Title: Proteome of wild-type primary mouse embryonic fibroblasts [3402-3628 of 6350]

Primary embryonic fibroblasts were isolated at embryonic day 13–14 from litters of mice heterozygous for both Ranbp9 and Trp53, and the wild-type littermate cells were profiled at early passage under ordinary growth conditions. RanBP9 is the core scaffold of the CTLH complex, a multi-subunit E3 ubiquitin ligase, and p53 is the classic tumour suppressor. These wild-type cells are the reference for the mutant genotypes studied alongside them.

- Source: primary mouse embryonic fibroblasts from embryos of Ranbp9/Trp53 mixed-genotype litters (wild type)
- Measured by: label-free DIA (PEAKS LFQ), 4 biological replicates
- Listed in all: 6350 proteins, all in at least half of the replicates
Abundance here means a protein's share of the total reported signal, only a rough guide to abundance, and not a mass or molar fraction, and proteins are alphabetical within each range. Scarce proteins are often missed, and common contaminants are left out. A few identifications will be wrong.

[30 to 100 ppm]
symbol,protein_id
Abca4,O35600
Abraxas2,Q3TCJ1
Acy1,Q99JW2
Adi1,Q99JT9
Ahctf1,Q8CJF7
Alad,P10518
Aldh16a1,Q571I9
Alg10b,Q3UGP8
Arhgef7,Q9ES28
Arxes2,C0HK80
Asap1,Q9QWY8
Atg4b,Q8BGE6
Atox1,O08997
Atp2b4,Q6Q477
Babam2,Q8K3W0
Bckdk,O55028
Bdh1,Q80XN0
Bet1l,O35153
Brd4,Q9ESU6
Brms1l,Q3U1T3
Btaf1,E9QAE3
Camk2b,P28652
Casp6,O08738
Cbl,P22682
Ccdc93,Q7TQK5
Ccn4,O54775
Ccnd1,P25322
Cd2bp2,Q9CWK3
Cdc123,Q8CII2
Cdh4,P39038
Cdk3,Q80YP0
Cdk5,P49615
Cdk7,Q03147
Cds2,Q99L43
Celf2,Q9Z0H4
Chpf,Q6IQX7
Cmas,Q99KK2
Col2a1,P28481
Cops7b,Q8BV13
Cox15,Q8BJ03
Cstf2t,Q8C7E9
Cux1,P53564
Ddx25,Q9QY15
Ddx51,Q6P9R1
Dgcr8,Q9EQM6
Diaph1,O08808
Dmd,P11531
Dock11,A2AF47
Dock5,B2RY04
Dvl2,Q60838
Efhd1,Q9D4J1
Eif1ad18,A0A1Y7VNG9
Eif2b1,Q99LC8
Eif4enif1,Q9EST3
Elp2,Q91WG4
Emc10,Q3TAS6
Emc6,Q9CQW0
Eng,Q63961
Epb41l1,Q9Z2H5
Exoc1,Q8R3S6
Fam107b,Q3TGF2
Fyttd1,Q91Z49
Gcdh,Q60759
Git1,Q68FF6
Gk,Q64516
Glmp,Q9JHJ3
Gm5478,A0A2R8VHP3
Gnpda1,O88958
Golga3,P55937
Gpkow,Q56A08
Gstz1,Q9WVL0
Gtf2e1,Q9D0D5
H1-2,P15864
H2-T23,P06339
Heatr5a,Q5PRF0
Hectd4,E9Q2E4
Hells,Q60848
Herc4,Q6PAV2
Hint2,Q9D0S9
Hmgcs2,P54869
Hmgn5,Q9JL35
Hs1bp3,Q3TC93
Ifit1,Q64282
Ilkap,Q8R0F6
Irf2bp1,Q8R3Y8
Itsn2,Q9Z0R6
Kctd16,Q5DTY9
Kif3a,P28741
Kti12,Q9D1R2
Lama4,P97927
Ldah,Q8BVA5
Leo1,Q5XJE5
Loxl2,P58022
Lsm3,P62311
Map2k6,P70236
Mapkapk2,P49138
Mapre3,Q6PER3
Marcksl1,P28667
Mbnl2,Q8C181
Mccc2,Q3ULD5
Mcmbp,Q8R3C0
Mfap1a,C0HKD8
Mgmt,P26187
Mlkl,Q9D2Y4
Mndal,D0QMC3
Morc3,F7BJB9
Mroh1,E0CZ22
Mrpl1,Q99N96
Mrpl44,Q9CY73
Mrpl9,Q99N94
Mrps10,Q80ZK0
Mrps18b,Q99N84
Mrps33,Q9D2R8
Mtfr1l,Q9CWE0
Mtnd4,P03911
Mvd,Q99JF5
Nadk,P58058
Nbn,Q9R207
Ndufaf7,Q9CWG8
Nek9,Q8K1R7
Nelfb,Q8C4Y3
Nelfe,P19426
Nfkb2,Q9WTK5
Nfs1,Q9Z1J3
Nipbl,Q6KCD5
Nipsnap1,O55125
Nmral1,Q8K2T1
Nol10,Q5RJG1
Nop53,Q8BK35
Nosip,Q9D6T0
Npr2,Q6VVW5
Nqo2,Q9JI75
Osbpl10,S4R1M9
Osbpl8,B9EJ86
Pacs1,Q8K212
Papolb,Q9WVP6
Parn,Q8VDG3
Parp12,Q8BZ20
Pdhx,Q8BKZ9
Pdzd8,B9EJ80
Pex11b,Q9Z210
Pex5,O09012
Pgs1,Q8BHF7
Pi4ka,E9Q3L2
Pik3c2a,Q61194
Polr2l,P62876
Ppp1r10,Q80W00
Ppp1r2,Q9DCL8
Prepl,Q8C167
Prkag1,O54950
Prmt7,Q922X9
Prp4k,Q61136
Prune1,Q8BIW1
Psme4,Q5SSW2
Ptbp2,Q91Z31
Ptgfrn,Q9WV91
Ptpra,P18052
Ptrhd1,D3Z4S3
Qsox1,Q8BND5
Qtrt2,B8ZXI1
Rab24,P35290
Rab3b,Q9CZT8
Rab4a,P56371
Rabac1,Q9Z0S9
Racgap1,Q9WVM1
Ralgapb,Q8BQZ4
Rbbp9,O88851
Rbm19,Q8R3C6
Rbm4,Q8C7Q4
Rhot2,Q8JZN7
Rin1,Q921Q7
Rmdn1,Q9DCV4
Rnaseh2a,Q9CWY8
Rnaseh2b,Q80ZV0
Rnd3,P61588
Rnf40,Q3U319
Rps6kb1,Q8BSK8
Rusf1,Q91W34
Sap30bp,Q02614
Sash1,P59808
Scaf8,Q6DID3
Scamp1,Q8K021
Sec31b,Q3TZ89
Serpine2,Q07235
Slc1a4,O35874
Slc20a1,Q61609
Slc25a31,Q3V132
Slc25a51,Q5HZI9
Slc35a2,Q9R0M8
Slco2a1,Q9EPT5
Smarcad1,Q04692
Snapin,Q9Z266
Spart,Q8R1X6
Spg21,Q9CQC8
Spns1,Q8R0G7
Srbd1,Q497V5
Srp19,Q9D7A6
St3gal2,Q11204
Strip2,Q8C9H6
Synj1,Q8CHC4
Taco1,Q8K0Z7
Tamm41,Q3TUH1
Tbl2,Q9R099
Tjap1,Q9DCD5
Tmbim6,Q9D2C7
Tmem168,Q91VX9
Tox4,Q8BU11
Trappc8,A0A286YCX6
Triobp,Q99KW3
Tsnax,Q9QZE7
Txndc15,Q6P6J9
Ube3c,Q80U95
Ube4a,E9Q735
Ubqln1,Q8R317
Uchl3,Q9JKB1
Uck2,Q99PM9
Ugcg,O88693
Uxs1,Q91XL3
Vac14,Q80WQ2
Vps51,Q3UVL4
Washc2,Q6PGL7
Ythdf1,P59326
Zc3h14,Q8BJ05
Zc3hc1,Q80YV2
Zdhhc13,Q9CWU2
Znf622,Q91VY9
Znf706,Q9D115